# Proteins bound to untreated Xenopus laevis sperm chromatin in mock-depleted egg extract [1-203 of 1223]

Demembranated Xenopus laevis sperm chromatin was incubated for 45 minutes in a mock-depleted egg extract that cannot license replication origins. The chromatin was then pelleted and its bound proteins identified by mass spectrometry (CHROMASS). This undamaged chromatin is the reference for the UV-damage experiments in the same study.

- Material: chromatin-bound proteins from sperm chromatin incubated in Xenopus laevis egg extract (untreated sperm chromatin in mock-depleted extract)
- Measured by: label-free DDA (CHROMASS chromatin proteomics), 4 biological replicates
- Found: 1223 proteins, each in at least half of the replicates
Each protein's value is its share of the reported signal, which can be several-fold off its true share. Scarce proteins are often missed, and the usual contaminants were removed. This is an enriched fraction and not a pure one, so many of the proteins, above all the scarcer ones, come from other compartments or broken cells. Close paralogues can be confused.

{"Symbol": "actg1", "Accession": "A2BDB0", "Protein": "Actin, cytoplasmic 2", "Abundance (%)": 5.1}
{"Symbol": "fanci.L", "Accession": "A0A1L8H0X8", "Protein": "FA complementation group I L homeolog isoform X1", "Abundance (%)": 3.8}
{"Symbol": "fancd2.L", "Accession": "A0A1L8GP71", "Protein": "FA complementation group D2 L homeolog isoform X1", "Abundance (%)": 2.9}
{"Symbol": "LOC108699999", "Accession": "A0A8J1LP45", "Protein": "filamin-A isoform X3", "Abundance (%)": 2.1}
{"Symbol": "ssrp1", "Accession": "Q9W602", "Protein": "FACT complex subunit SSRP1", "Abundance (%)": 2}
{"Symbol": "pnkp.S", "Accession": "A0A1L8FHD3", "Protein": "polynucleotide kinase 3-phosphatase isoform X1", "Abundance (%)": 2}
{"Symbol": "rcc2", "Accession": "Q52KW8", "Protein": "Protein RCC2 homolog", "Abundance (%)": 1.9}
{"Symbol": "supt16h", "Accession": "Q9W603", "Protein": "FACT complex subunit SPT16", "Abundance (%)": 1.7}
{"Symbol": "smarcc1", "Accession": "Q7ZY22", "Protein": "SWI/SNF related, matrix associated, actin dependent regulator of chromatin, subfamily c, member 1 L homeolog", "Abundance (%)": 1.7}
{"Symbol": "parp1", "Accession": "P31669", "Protein": "Poly [ADP-ribose] polymerase 1", "Abundance (%)": 1.6}
{"Symbol": "brd4-a", "Accession": "Q08D75", "Protein": "Bromodomain-containing protein 4A", "Abundance (%)": 1.5}
{"Symbol": "chd4.L", "Accession": "A0A8J0T5U5", "Protein": "DNA helicase", "Abundance (%)": 1.5}
{"Symbol": "rbbp7", "Accession": "Q8AVH1", "Protein": "Histone-binding protein RBBP7", "Abundance (%)": 1.4}
{"Symbol": "LOC398275", "Accession": "Q6IRA7", "Protein": "DNA ligase", "Abundance (%)": 1.3}
{"Symbol": "H2B", "Accession": "P02281", "Protein": "Histone H2B 1.1", "Abundance (%)": 1.2}
{"Symbol": "npm2.S", "Accession": "A0A8J0UP71", "Protein": "nucleoplasmin-like isoform X2", "Abundance (%)": 1.2}
{"Symbol": "fbl.L", "Accession": "A0A8J0T448", "Protein": "rRNA 2-O-methyltransferase fibrillarin-like", "Abundance (%)": 1.2}
{"Symbol": "topbp1-A/topbp1-B", "Accession": "Q800K6", "Protein": "DNA topoisomerase 2-binding protein 1-A", "Abundance (%)": 1.1}
{"Symbol": "pcna", "Accession": "P18248", "Protein": "Proliferating cell nuclear antigen", "Abundance (%)": 0.98}
{"Symbol": "rfc3", "Accession": "Q4QQP4", "Protein": "MGC115007 protein", "Abundance (%)": 0.97}
{"Symbol": "nop56", "Accession": "Q90W60", "Protein": "XNop56 protein", "Abundance (%)": 0.92}
{"Symbol": "prc1.2.S", "Accession": "Q7ZXD0", "Protein": "MGC53266 protein", "Abundance (%)": 0.88}
{"Symbol": "rfc4", "Accession": "Q76LD2", "Protein": "RFC2 protein", "Abundance (%)": 0.87}
{"Symbol": "ehmt2.L", "Accession": "A0A1L8F8K0", "Protein": "histone-lysine N-methyltransferase EHMT2 isoform X2", "Abundance (%)": 0.86}
{"Symbol": "LOC397919", "Accession": "B7ZR96", "Protein": "Nucleolin", "Abundance (%)": 0.86}
{"Symbol": "rfc2", "Accession": "Q6NRU3", "Protein": "MGC81391 protein", "Abundance (%)": 0.84}
{"Symbol": "mtbp", "Accession": "Q6NRW0", "Protein": "Mdm2-binding protein", "Abundance (%)": 0.82}
{"Symbol": "LOC733436", "Accession": "Q2VPE9", "Protein": "LOC733436 protein", "Abundance (%)": 0.79}
{"Symbol": "rad50.L", "Accession": "A0A1L8GXM0", "Protein": "DNA repair protein RAD50.L", "Abundance (%)": 0.77}
{"Symbol": "MGC78950", "Accession": "Q6DEC4", "Protein": "MGC78950 protein", "Abundance (%)": 0.77}
{"Symbol": "XHp1-gamma", "Accession": "Q802A8", "Protein": "Heterochromatin protein 1 gamma", "Abundance (%)": 0.76}
{"Symbol": "snu13", "Accession": "Q5XH16", "Protein": "NHP2-like protein 1", "Abundance (%)": 0.75}
{"Symbol": "aurkb-a", "Accession": "Q6DE08", "Protein": "Aurora kinase B-A", "Abundance (%)": 0.73}
{"Symbol": "xNopp180", "Accession": "Q6GP20", "Protein": "XNopp180 protein", "Abundance (%)": 0.69}
{"Symbol": "fanca", "Accession": "Q4VT51", "Protein": "FA complementation group A L homeolog", "Abundance (%)": 0.68}
{"Symbol": "xrcc1", "Accession": "Q7ZXE5", "Protein": "X-ray repair complementing defective repair in Chinese hamster cells 1 L homeolog", "Abundance (%)": 0.66}
{"Symbol": "hdac1-b", "Accession": "O42227", "Protein": "Probable histone deacetylase 1-B", "Abundance (%)": 0.65}
{"Symbol": "ubb", "Accession": "P62972", "Protein": "Polyubiquitin", "Abundance (%)": 0.61}
{"Symbol": "orc2", "Accession": "Q91628", "Protein": "Origin recognition complex subunit 2", "Abundance (%)": 0.6}
{"Symbol": "ehmt1.L", "Accession": "A0A1L8F5Y0", "Protein": "histone-lysine N-methyltransferase EHMT1 isoform X6", "Abundance (%)": 0.6}
{"Symbol": "uhrf1", "Accession": "B6CHA3", "Protein": "E3 ubiquitin-protein ligase UHRF1", "Abundance (%)": 0.59}
{"Symbol": "adnp.S", "Accession": "A0A1L8ELH0", "Protein": "activity-dependent neuroprotector homeobox protein", "Abundance (%)": 0.57}
{"Symbol": "LOC121402047", "Accession": "A0A8J1MPN6", "Protein": "Histone H4", "Abundance (%)": 0.57}
{"Symbol": "LOC108714167", "Accession": "A0A8J1MWG9", "Protein": "anillin-like isoform X7", "Abundance (%)": 0.56}
{"Symbol": "rpa1", "Accession": "Q01588", "Protein": "Replication protein A 70 kDa DNA-binding subunit", "Abundance (%)": 0.54}
{"Symbol": "LOC108707477", "Accession": "A0A8J0UCR6", "Protein": "AT-rich interactive domain-containing protein 1A", "Abundance (%)": 0.53}
{"Symbol": "rfc5", "Accession": "Q7ZTM5", "Protein": "Rfc5-prov protein", "Abundance (%)": 0.53}
{"Symbol": "LOC108705838", "Accession": "A0A8J1LRS0", "Protein": "Small ubiquitin-related modifier", "Abundance (%)": 0.52}
{"Symbol": "npm2", "Accession": "P05221", "Protein": "Nucleoplasmin", "Abundance (%)": 0.51}
{"Symbol": "hells", "Accession": "Q6DD35", "Protein": "HELLS protein", "Abundance (%)": 0.51}
{"Symbol": "hist1h2aa", "Accession": "Q6DKE3", "Protein": "Histone H2A", "Abundance (%)": 0.5}
{"Symbol": "top2a", "Accession": "Q6INT0", "Protein": "DNA topoisomerase 2", "Abundance (%)": 0.47}
{"Symbol": "hspa8", "Accession": "Q7ZTK6", "Protein": "MGC53952 protein", "Abundance (%)": 0.46}
{"Symbol": "lmnb3.L", "Accession": "P10999", "Protein": "Lamin-B3", "Abundance (%)": 0.46}
{"Symbol": "orc3l", "Accession": "Q7ZTR4", "Protein": "Origin recognition complex subunit 3", "Abundance (%)": 0.46}
{"Symbol": "kpna7", "Accession": "Q4QR45", "Protein": "Importin subunit alpha", "Abundance (%)": 0.45}
{"Symbol": "nup98l.L", "Accession": "A0A8J1MAF6", "Protein": "Nuclear pore complex protein Nup98-Nup96", "Abundance (%)": 0.43}
{"Symbol": "LOC108707919", "Accession": "A0A1L8HCW5", "Protein": "Fanconi anemia group B protein", "Abundance (%)": 0.42}
{"Symbol": "LOC100158394", "Accession": "Q08AX4", "Protein": "LOC100158394 protein", "Abundance (%)": 0.41}
{"Symbol": "smarce1.S", "Accession": "A0A1L8EKR5", "Protein": "SWI/SNF-related matrix-associated actin-dependent regulator of chromatin subfamily E member 1 isoform X2", "Abundance (%)": 0.41}
{"Symbol": "smc3", "Accession": "O93309", "Protein": "Structural maintenance of chromosomes protein 3", "Abundance (%)": 0.4}
{"Symbol": "mre11", "Accession": "Q9W6K1", "Protein": "Double-strand break repair protein MRE11", "Abundance (%)": 0.4}
{"Symbol": "atrx.L", "Accession": "A0A1L8F729", "Protein": "DNA helicase", "Abundance (%)": 0.38}
{"Symbol": "smarca5", "Accession": "Q6DFM0", "Protein": "ISWI protein", "Abundance (%)": 0.38}
{"Symbol": "sall4", "Accession": "Q7T184", "Protein": "Zinc finger transcription factor SALL4", "Abundance (%)": 0.38}
{"Symbol": "cdk8", "Accession": "Q66KH9", "Protein": "Cyclin-dependent kinase 8", "Abundance (%)": 0.38}
{"Symbol": "ranbp2.L", "Accession": "A0A1L8HGL2", "Protein": "ranBP2-like and GRIP domain-containing protein 3 isoform X2", "Abundance (%)": 0.37}
{"Symbol": "smc1a.S", "Accession": "A0A1L8F1L3", "Protein": "Structural maintenance of chromosomes protein", "Abundance (%)": 0.37}
{"Symbol": "smchd1.L", "Accession": "A0A1L8FYP6", "Protein": "structural maintenance of chromosomes flexible hinge domain-containing protein 1", "Abundance (%)": 0.36}
{"Symbol": "actl6a", "Accession": "Q7ZYI5", "Protein": "Baf53a-pending-prov protein", "Abundance (%)": 0.36}
{"Symbol": "fancm", "Accession": "D5MDW0", "Protein": "FA complementation group M L homeolog", "Abundance (%)": 0.34}
{"Symbol": "birc5.1-a", "Accession": "Q8JGN5", "Protein": "Baculoviral IAP repeat-containing protein 5.1-A", "Abundance (%)": 0.34}
{"Symbol": "dynll1", "Accession": "Q6GPR8", "Protein": "Dynein light chain", "Abundance (%)": 0.34}
{"Symbol": "brd4.L", "Accession": "A0A8J0UFQ3", "Protein": "bromodomain-containing protein 4B isoform X2", "Abundance (%)": 0.33}
{"Symbol": "ruvbl2", "Accession": "Q0IH85", "Protein": "RuvB-like helicase", "Abundance (%)": 0.32}
{"Symbol": "ubtf-a", "Accession": "P25979", "Protein": "Nucleolar transcription factor 1-A", "Abundance (%)": 0.32}
{"Symbol": "sumo2-a/sumo2-b", "Accession": "Q7ZTK7", "Protein": "Small ubiquitin-related modifier 2-A", "Abundance (%)": 0.31}
{"Symbol": "LOC108704179", "Accession": "A0A8J1LYG4", "Protein": "Serine/threonine-protein phosphatase", "Abundance (%)": 0.31}
{"Symbol": "orc5", "Accession": "Q4V867", "Protein": "MGC114641 protein", "Abundance (%)": 0.3}
{"Symbol": "MGC83104", "Accession": "A0A1L8ETE2", "Protein": "Uncharacterized protein LOC414454 isoform X3", "Abundance (%)": 0.29}
{"Symbol": "rangap1", "Accession": "Q7ZY43", "Protein": "RAN GTPase activating protein 1", "Abundance (%)": 0.29}
{"Symbol": "atr", "Accession": "Q9DE14", "Protein": "Serine/threonine-protein kinase atr", "Abundance (%)": 0.28}
{"Symbol": "nup107", "Accession": "A2RV69", "Protein": "Nuclear pore complex protein", "Abundance (%)": 0.28}
{"Symbol": "pole3", "Accession": "Q6WSQ3", "Protein": "CHRAC17 protein", "Abundance (%)": 0.27}
{"Symbol": "nup133.L", "Accession": "A0A1L8H1I9", "Protein": "nuclear pore complex protein Nup133", "Abundance (%)": 0.27}
{"Symbol": "npat.S", "Accession": "A0A8J1MCN8", "Protein": "protein NPAT isoform X1", "Abundance (%)": 0.27}
{"Symbol": "ruvbl1", "Accession": "Q9DE26", "Protein": "RuvB-like 1", "Abundance (%)": 0.26}
{"Symbol": "fancl", "Accession": "Q4VT49", "Protein": "FA complementation group L L homeolog", "Abundance (%)": 0.25}
{"Symbol": "orc4", "Accession": "O93479", "Protein": "Origin recognition complex subunit 4", "Abundance (%)": 0.25}
{"Symbol": "fancg", "Accession": "A6Y874", "Protein": "FA complementation group G S homeolog", "Abundance (%)": 0.24}
{"Symbol": "rtel1.L", "Accession": "A0A8J0TVL1", "Protein": "Regulator of telomere elongation helicase 1", "Abundance (%)": 0.23}
{"Symbol": "LOC108700788", "Accession": "A0A8J1LV55", "Protein": "importin subunit beta-like isoform X1", "Abundance (%)": 0.23}
{"Symbol": "zhx3", "Accession": "A0A8J0TYS6", "Protein": "MGC83579 protein", "Abundance (%)": 0.22}
{"Symbol": "act2/act3/actc1", "Accession": "P10995", "Protein": "Actin, alpha skeletal muscle 2", "Abundance (%)": 0.22}
{"Symbol": "ran", "Accession": "P52301", "Protein": "GTP-binding nuclear protein Ran", "Abundance (%)": 0.21}
{"Symbol": "Rif1", "Accession": "A0A8J1LVK0", "Protein": "replication timing regulatory factor 1 S homeolog isoform X2", "Abundance (%)": 0.21}
{"Symbol": "wrn", "Accession": "O93530", "Protein": "Bifunctional 3'-5' exonuclease/ATP-dependent helicase WRN", "Abundance (%)": 0.21}
{"Symbol": "hira", "Accession": "Q8QFR2", "Protein": "Protein HIRA", "Abundance (%)": 0.21}
{"Symbol": "XB5882685.L", "Accession": "A0A8J0U8Q3", "Protein": "cell division cycle-associated protein 7 isoform X3", "Abundance (%)": 0.2}
{"Symbol": "daxx", "Accession": "Q2KHQ3", "Protein": "Death domain-associated protein 6", "Abundance (%)": 0.2}
{"Symbol": "rfc1.L", "Accession": "A0A1L8HTJ6", "Protein": "Replication factor C subunit 1", "Abundance (%)": 0.2}
{"Symbol": "cabin1.L", "Accession": "A0A8J0VDT4", "Protein": "calcineurin-binding protein cabin-1 isoform X5", "Abundance (%)": 0.2}
{"Symbol": "LOC108705669", "Accession": "P62799", "Protein": "Histone H4", "Abundance (%)": 0.2}
{"Symbol": "LOC446268", "Accession": "Q566I4", "Protein": "LOC446268 protein", "Abundance (%)": 0.19}
{"Symbol": "arid2.S", "Accession": "A0A8J0UXJ2", "Protein": "AT-rich interactive domain-containing protein 2 isoform X2", "Abundance (%)": 0.19}
{"Symbol": "coil", "Accession": "Q09003", "Protein": "Coilin", "Abundance (%)": 0.19}
{"Symbol": "cse1l.S", "Accession": "A0A1L8ELC5", "Protein": "Exportin-2", "Abundance (%)": 0.19}
{"Symbol": "cenps", "Accession": "Q6NRI8", "Protein": "Centromere protein S", "Abundance (%)": 0.19}
{"Symbol": "ehmt1.S", "Accession": "A0A8J0TNP4", "Protein": "histone-lysine N-methyltransferase EHMT1 isoform X3", "Abundance (%)": 0.19}
{"Symbol": "mta1", "Accession": "Q640Z4", "Protein": "MGC83916 protein", "Abundance (%)": 0.19}
{"Symbol": "top3a.L", "Accession": "A0A1L8EYN9", "Protein": "DNA topoisomerase", "Abundance (%)": 0.18}
{"Symbol": "ercc4", "Accession": "Q6DFB2", "Protein": "Ercc4-prov protein", "Abundance (%)": 0.18}
{"Symbol": "smarcc1.S", "Accession": "A0A8J1L2M0", "Protein": "SWI/SNF complex subunit SMARCC1-like isoform X3", "Abundance (%)": 0.18}
{"Symbol": "zmym3.L", "Accession": "A0A1L8F6Y9", "Protein": "zinc finger MYM-type protein 3", "Abundance (%)": 0.18}
{"Symbol": "seh1l-b", "Accession": "Q6GNF1", "Protein": "Nucleoporin SEH1-B", "Abundance (%)": 0.18}
{"Symbol": "tdp1", "Accession": "Q6DFE8", "Protein": "Tdp1-prov protein", "Abundance (%)": 0.18}
{"Symbol": "MGC80325", "Accession": "Q6GQ59", "Protein": "MGC80325 protein", "Abundance (%)": 0.17}
{"Symbol": "ddb1", "Accession": "Q6P6Z0", "Protein": "DNA damage-binding protein 1", "Abundance (%)": 0.17}
{"Symbol": "LOC108695431", "Accession": "A0A1L8FTV3", "Protein": "zinc fingers and homeoboxes protein 2", "Abundance (%)": 0.17}
{"Symbol": "eno1", "Accession": "A0A1L8FLY7", "Protein": "Phosphopyruvate hydratase", "Abundance (%)": 0.17}
{"Symbol": "atf7ip.L", "Accession": "A0A1L8GNC0", "Protein": "activating transcription factor 7-interacting protein 1", "Abundance (%)": 0.17}
{"Symbol": "chrac1.S", "Accession": "A0A1L8FU25", "Protein": "chromatin accessibility complex protein 1", "Abundance (%)": 0.16}
{"Symbol": "champ1", "Accession": "A1L2T7", "Protein": "LOC100036948 protein", "Abundance (%)": 0.16}
{"Symbol": "cdyl.S", "Accession": "A0A1L8FS80", "Protein": "chromodomain Y-like protein isoform X1", "Abundance (%)": 0.16}
{"Symbol": "Q91431", "Accession": "Q91431", "Protein": "Nuclear factor 7, ovary", "Abundance (%)": 0.16}
{"Symbol": "cul4b", "Accession": "Q498E8", "Protein": "MGC115611 protein", "Abundance (%)": 0.16}
{"Symbol": "fancc", "Accession": "A0A1L8HYI1", "Protein": "FA complementation group C L homeolog isoform X1", "Abundance (%)": 0.16}
{"Symbol": "nup85", "Accession": "Q68FJ0", "Protein": "Nuclear pore complex protein Nup85", "Abundance (%)": 0.16}
{"Symbol": "LOC108704467", "Accession": "A0A8J1LK51", "Protein": "filamin-A isoform X4", "Abundance (%)": 0.15}
{"Symbol": "blm.L", "Accession": "A0A1L8H1D5", "Protein": "DNA helicase", "Abundance (%)": 0.15}
{"Symbol": "nup160", "Accession": "Q6IRS1", "Protein": "MGC78785 protein", "Abundance (%)": 0.15}
{"Symbol": "rpa2-b", "Accession": "A1L2H9", "Protein": "Replication protein A 32 kDa subunit-B", "Abundance (%)": 0.15}
{"Symbol": "adnp.L", "Accession": "A0A1L8ESP4", "Protein": "activity-dependent neuroprotector homeobox protein", "Abundance (%)": 0.15}
{"Symbol": "trrap.L", "Accession": "A0A8J1LST5", "Protein": "transformation/transcription domain-associated protein", "Abundance (%)": 0.15}
{"Symbol": "nup43", "Accession": "Q05AW3", "Protein": "MGC154553 protein", "Abundance (%)": 0.15}
{"Symbol": "rbbp4-b", "Accession": "Q6INH0", "Protein": "Histone-binding protein RBBP4-B", "Abundance (%)": 0.14}
{"Symbol": "nop10", "Accession": "A0A8J0V0P5", "Protein": "Nucleolar protein 10", "Abundance (%)": 0.14}
{"Symbol": "wiz.L", "Accession": "A0A8J0US63", "Protein": "protein Wiz isoform X4", "Abundance (%)": 0.14}
{"Symbol": "nup37", "Accession": "Q66IZ6", "Protein": "MGC83926 protein", "Abundance (%)": 0.14}
{"Symbol": "bcl7a", "Accession": "Q5XH61", "Protein": "B-cell CLL/lymphoma 7 protein family member A", "Abundance (%)": 0.14}
{"Symbol": "rpa2-a", "Accession": "Q6IP18", "Protein": "Replication protein A 32 kDa subunit-A", "Abundance (%)": 0.14}
{"Symbol": "set", "Accession": "A0A8J1LEH3", "Protein": "SET nuclear proto-oncogene L homeolog isoform X1", "Abundance (%)": 0.13}
{"Symbol": "LOC398563", "Accession": "Q6GNA3", "Protein": "LOC398563 protein", "Abundance (%)": 0.13}
{"Symbol": "tpi1.L", "Accession": "A0A1L8FIG2", "Protein": "Triosephosphate isomerase", "Abundance (%)": 0.13}
{"Symbol": "gar1.S", "Accession": "A0A1L8HLZ2", "Protein": "H/ACA ribonucleoprotein complex subunit", "Abundance (%)": 0.13}
{"Symbol": "orc1", "Accession": "P70049", "Protein": "Origin recognition complex subunit 1", "Abundance (%)": 0.13}
{"Symbol": "sub1", "Accession": "Q6NTX9", "Protein": "Activated RNA polymerase II transcriptional coactivator p15", "Abundance (%)": 0.13}
{"Symbol": "nolc1", "Accession": "Q91803", "Protein": "Nucleolar phosphoprotein", "Abundance (%)": 0.13}
{"Symbol": "ranbp2.S", "Accession": "A0A8J0UNV9", "Protein": "E3 SUMO-protein ligase RanBP2", "Abundance (%)": 0.12}
{"Symbol": "rpa3", "Accession": "Q5U510", "Protein": "LOC495401 protein", "Abundance (%)": 0.12}
{"Symbol": "tp53bp1", "Accession": "Q98U15", "Protein": "p53-binding protein 1", "Abundance (%)": 0.12}
{"Symbol": "LOC403373", "Accession": "B7ZR99", "Protein": "Nibrin", "Abundance (%)": 0.12}
{"Symbol": "zmym4.S", "Accession": "A0A8J0UND3", "Protein": "zinc finger MYM-type protein 4 isoform X3", "Abundance (%)": 0.12}
{"Symbol": "chc1-b-prov", "Accession": "Q6IP87", "Protein": "Chc1-b-prov protein", "Abundance (%)": 0.12}
{"Symbol": "stag1", "Accession": "Q9DGN1", "Protein": "Cohesin subunit SA-1", "Abundance (%)": 0.12}
{"Symbol": "LOC108700977", "Accession": "A0A8J0TUG6", "Protein": "Centromere protein X", "Abundance (%)": 0.12}
{"Symbol": "ercc2.L", "Accession": "A0A1L8F8A3", "Protein": "General transcription and DNA repair factor IIH helicase subunit XPD", "Abundance (%)": 0.12}
{"Symbol": "eef1a-o1", "Accession": "P17508", "Protein": "Elongation factor 1-alpha, oocyte form", "Abundance (%)": 0.12}
{"Symbol": "xrcc1.S", "Accession": "A0A8J1LDT3", "Protein": "DNA repair protein XRCC1", "Abundance (%)": 0.12}
{"Symbol": "hcfc1", "Accession": "A0A1L8F1Q9", "Protein": "Host cell factor 1", "Abundance (%)": 0.12}
{"Symbol": "smarcb1", "Accession": "Q6GQ82", "Protein": "SWI/SNF-related matrix-associated actin-dependent regulator of chromatin subfamily B member 1", "Abundance (%)": 0.11}
{"Symbol": "birc5.1-b", "Accession": "Q4R1J6", "Protein": "Baculoviral IAP repeat-containing protein 5.1-B", "Abundance (%)": 0.11}
{"Symbol": "ints1.L", "Accession": "A0A1L8EXS4", "Protein": "integrator complex subunit 1", "Abundance (%)": 0.11}
{"Symbol": "LOC495409", "Accession": "A0A1L8FD93", "Protein": "integrator complex subunit 3", "Abundance (%)": 0.11}
{"Symbol": "mnat1", "Accession": "P51951", "Protein": "CDK-activating kinase assembly factor MAT1", "Abundance (%)": 0.11}
{"Symbol": "ccnt2", "Accession": "Q642S5", "Protein": "MGC81210 protein", "Abundance (%)": 0.11}
{"Symbol": "LOC108708921", "Accession": "A0A8J0UAS1", "Protein": "AT-rich interactive domain-containing protein 1A isoform X1", "Abundance (%)": 0.11}
{"Symbol": "krt8.1.L", "Accession": "A0A1L8HIP9", "Protein": "keratin, type II cytoskeletal 8-like", "Abundance (%)": 0.11}
{"Symbol": "hdac1-a", "Accession": "Q91695", "Protein": "Probable histone deacetylase 1-A", "Abundance (%)": 0.11}
{"Symbol": "nhp2.S", "Accession": "A0A1L8GUY5", "Protein": "Ribonucloprotein", "Abundance (%)": 0.11}
{"Symbol": "rmi1", "Accession": "Q6DDH2", "Protein": "RecQ-mediated genome instability protein 1", "Abundance (%)": 0.1}
{"Symbol": "LOC398558", "Accession": "A0A8J0U0R3", "Protein": "LOC398558 protein", "Abundance (%)": 0.1}
{"Symbol": "ppp1cb", "Accession": "Q6GQL2", "Protein": "Serine/threonine-protein phosphatase PP1-beta catalytic subunit", "Abundance (%)": 0.1}
{"Symbol": "LOC108714639", "Accession": "Q6GNX0", "Protein": "Protein SEC13 homolog", "Abundance (%)": 0.1}
{"Symbol": "hdac2.L", "Accession": "A0A1L8G8Y0", "Protein": "Histone deacetylase", "Abundance (%)": 0.1}
{"Symbol": "smc6", "Accession": "Q6P9I7", "Protein": "Structural maintenance of chromosomes protein 6", "Abundance (%)": 0.1}
{"Symbol": "ccnc", "Accession": "Q4KLA0", "Protein": "Cyclin-C", "Abundance (%)": 0.1}
{"Symbol": "smarca4.S", "Accession": "Q4VQ79", "Protein": "Brg1", "Abundance (%)": 0.099}
{"Symbol": "ttf2.S", "Accession": "A0A8J0UIA0", "Protein": "transcription termination factor, RNA polymerase II S homeolog isoform X1", "Abundance (%)": 0.099}
{"Symbol": "kif2c", "Accession": "Q91636", "Protein": "Kinesin-like protein KIF2C", "Abundance (%)": 0.099}
{"Symbol": "b4", "Accession": "P15308", "Protein": "Protein B4", "Abundance (%)": 0.098}
{"Symbol": "wdr76", "Accession": "Q4KLQ5", "Protein": "WD repeat-containing protein 76", "Abundance (%)": 0.098}
{"Symbol": "ell2.L", "Accession": "A0A1L8I1T9", "Protein": "RNA polymerase II elongation factor ELL2", "Abundance (%)": 0.098}
{"Symbol": "fancd2", "Accession": "Q4VT50", "Protein": "FA complementation group D2 L homeolog", "Abundance (%)": 0.096}
{"Symbol": "lmnb1", "Accession": "Q8AVZ3", "Protein": "Lmnb1-prov protein", "Abundance (%)": 0.095}
{"Symbol": "gtf2h2", "Accession": "Q6GR42", "Protein": "General transcription factor IIH subunit", "Abundance (%)": 0.095}
{"Symbol": "ints13", "Accession": "Q6GLY5", "Protein": "Integrator complex subunit 13", "Abundance (%)": 0.094}
{"Symbol": "MGC84691", "Accession": "A0A8J0TVC4", "Protein": "MGC84691 protein isoform X1", "Abundance (%)": 0.094}
{"Symbol": "brd3", "Accession": "A1L1G8", "Protein": "LOC100036838 protein", "Abundance (%)": 0.091}
{"Symbol": "hells.S", "Accession": "A0A8J1LBV8", "Protein": "lymphoid-specific helicase", "Abundance (%)": 0.091}
{"Symbol": "phf14.L", "Accession": "A0A8J1KX19", "Protein": "PHD finger protein 14 isoform X3", "Abundance (%)": 0.089}
{"Symbol": "ints4", "Accession": "Q68F70", "Protein": "Integrator complex subunit 4", "Abundance (%)": 0.089}
{"Symbol": "baz1a.L", "Accession": "A0A8J0TLU5", "Protein": "bromodomain adjacent to zinc finger domain protein 1A isoform X2", "Abundance (%)": 0.089}
{"Symbol": "flnb.L", "Accession": "A0A8J0U906", "Protein": "filamin-B isoform X4", "Abundance (%)": 0.088}
{"Symbol": "supt16h.L", "Accession": "A0A1L8HZH1", "Protein": "FACT complex subunit", "Abundance (%)": 0.087}
{"Symbol": "brwd3.L", "Accession": "A0A1L8F7R5", "Protein": "bromodomain and WD repeat-containing protein 3 isoform X2", "Abundance (%)": 0.087}
{"Symbol": "hmgb2", "Accession": "Q32NS7", "Protein": "MGC52825 protein", "Abundance (%)": 0.086}
{"Symbol": "zmynd8", "Accession": "A0A8J1LW93", "Protein": "protein kinase C-binding protein 1 isoform X11", "Abundance (%)": 0.083}
{"Symbol": "gtf2h1.L", "Accession": "A0A8J1MTJ7", "Protein": "general transcription factor IIH subunit 1 L homeolog isoform X1", "Abundance (%)": 0.082}
{"Symbol": "eaf2", "Accession": "Q6PAG5", "Protein": "ELL associated factor 2 L homeolog", "Abundance (%)": 0.082}
{"Symbol": "nhp2l1", "Accession": "Q7ZWY8", "Protein": "Ribonucloprotein", "Abundance (%)": 0.082}
{"Symbol": "nup50", "Accession": "Q6DCU3", "Protein": "LOC503675 protein", "Abundance (%)": 0.081}
{"Symbol": "pias4.S", "Accession": "Q71QG2", "Protein": "RING-type E3 ubiquitin transferase", "Abundance (%)": 0.078}

The Fanconi anemia proteins FANCI and FANCD2 rank among the most abundant factors, alongside the FACT subunits SSRP1 and SPT16, PARP1, PCNA and the RFC clamp-loader subunits. The egg histone chaperone nucleoplasmin is also prominent, consistent with its role in remodelling sperm chromatin. Core histones rank lower than in most chromatin preparations.